Tln2 – Talin 2 in Rattus norvegicus [D3ZA84]

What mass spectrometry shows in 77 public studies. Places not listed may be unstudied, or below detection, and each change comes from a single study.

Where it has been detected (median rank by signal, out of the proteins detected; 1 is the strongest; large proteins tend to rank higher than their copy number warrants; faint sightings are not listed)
neurointermediate lobe of pituitary — #110 of 7400 (2 studies, 71 to 140)
right atrium — #270 of 5700 (1 study)
left atrium — #280 of 5600 (1 study)
medial prefrontal cortex — #300 of 4500 (1 study)
spinal cord — #370 of 6700 (2 studies, 210 to 530)
heart left ventricle — #290 of 3300 (4 studies, 60 to 680)
right ventricle — #390 of 5300 (1 study)
left ventricle — #400 of 5400 (1 study)
cardiomyocyte-neuron co-culture — #280 of 2500 (1 study)
medial amygdala — #380 of 4500 (1 study)
spinal dorsal horn — #260 of 1700 (1 study)
primitive heart tube — #570 of 7100 (1 study)
hippocampus — #460 of 4200 (10 studies, middle half 260 to 790)
oligodendrocyte precursor cells — #460 of 3400 (1 study)
heart — #460 of 3200 (10 studies, middle half 300 to 660)
heart primordium — #730 of 7200 (1 study)
neocortex — #490 of 3300 (1 study)
bone marrow mesenchymal stromal cells — #750 of 7300 (1 study)
frontal cortex — #680 of 5800 (2 studies, 100 to 1300)
nucleus accumbens — #780 of 5900 (2 studies, 220 to 1300)
trigeminal ganglion — #820 of 4800 (1 study)
cortical neurons — #810 of 4700 (1 study)
cardiomyocytes — #840 of 4200 (2 studies, 180 to 1500)
biotube graft — #530 of 1600 (1 study)
prostate — #860 of 3900 (1 study)
atrial cardiomyocytes — #920 of 4400 (1 study)
cerebellar white matter — #990 of 4900 (1 study)
plantaris muscle — #480 of 1100 (1 study)
cochlea — #650 of 2000 (1 study)
cerebellum molecular layer — #1000 of 5100 (1 study)
cerebral cortex — #1100 of 3900 (1 study)
visual cortex — #790 of 1900 (1 study)
skeletal muscle — #1200 of 3400 (1 study)
kidney — #1600 of 6200 (4 studies, 1100 to 2000)
astrocytes — #1300 of 3700 (1 study)
submandibular gland — #1400 of 4700 (1 study)
cultured neuronal cells — #1700 of 6300 (1 study)
liver — #1400 of 3700 (7 studies, 420 to 2000)
brain — #1300 of 3300 (5 studies, 550 to 1400)
glomerulus — #1900 of 6200 (1 study)
R28 cells — #1800 of 4200 (1 study)
RCS cells — #1700 of 3400 (1 study)
PC12 cells — #1800 of 3700 (2 studies, 1600 to 1900)
lung — #2500 of 7600 (2 studies, 2300 to 2700)
INS-1E cells — #3000 of 10000 (1 study)
Sertoli cells — #2000 of 4400 (1 study)
kidney tubules — #2300 of 5900 (1 study)
testis — #2500 of 4400 (2 studies, 1500 to 3600)

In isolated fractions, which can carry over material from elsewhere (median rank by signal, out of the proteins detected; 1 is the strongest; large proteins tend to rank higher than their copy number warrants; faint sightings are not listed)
frontal cortex, synaptosomes — #120 of 6700 (1 study)
hippocampus, synaptoneurosomes — #160 of 3800 (1 study)
L6 myoblasts, membranes — #280 of 6200 (1 study)
right ventricle, mitochondria — #660 of 2500 (1 study)
INS-1E cells, cytoplasm — #1400 of 6800 (1 study)

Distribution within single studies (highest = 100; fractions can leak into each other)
skeletal muscle 100, kidney 55, lung 31, testis 21
tumor cell spheroids 100, microvascular fragment spheroids 78, angiotumoroids 45
fractions of INS-1E cells: cytoplasm 100, whole 32, nucleus 19, membranes 10

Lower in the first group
angiotumoroid (tumor cells plus microvascular fragments) vs tumor cell spheroid, in angiotumoroids of primary rat breast tumor cells co-cultured with adipose-derived microvascular fragments in low-attachment culture vs spheroids of primary rat breast tumor cells grown in low-attachment culture: 2.1x (n=4)
angiotumoroid (tumor cells plus microvascular fragments) vs microvascular fragment spheroid, in angiotumoroids of primary rat breast tumor cells co-cultured with adipose-derived microvascular fragments in low-attachment culture vs spheroids of rat adipose-derived microvascular fragments grown in low-attachment culture: 1.7x (n=4)
myocardial infarction vs sham operation, 15 days after operation, in heart tissue of rats: 1.5x (n=3)
7-day myotubes vs undifferentiated myoblasts, in membrane-enriched fraction of rat L6 myoblast cell line differentiated into myotubes: 1.4x (n=3)
Tbx18 transduction vs GFP transduction, in neonatal rat ventricular myocytes in culture: 1.4x (n=5)

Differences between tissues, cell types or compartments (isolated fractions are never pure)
cardiac fibroblasts vs cardiomyocytes, in Rattus norvegicus: 2.5x lower (n=3)
cytoplasm vs total lysate, in Rattus norvegicus INS-1E cells: 2.4x higher (n=3)
membrane fraction vs total lysate, in Rattus norvegicus INS-1E cells: 3.9x lower (n=3)
nucleus vs total lysate, in Rattus norvegicus INS-1E cells: 1.8x lower (n=3)
lung vs kidney, in Rattus norvegicus: 1.9x lower (n=4)
leg muscle vs kidney, in Rattus norvegicus: 2x higher (n=4)
testis vs kidney, in Rattus norvegicus: 2.5x lower (n=4)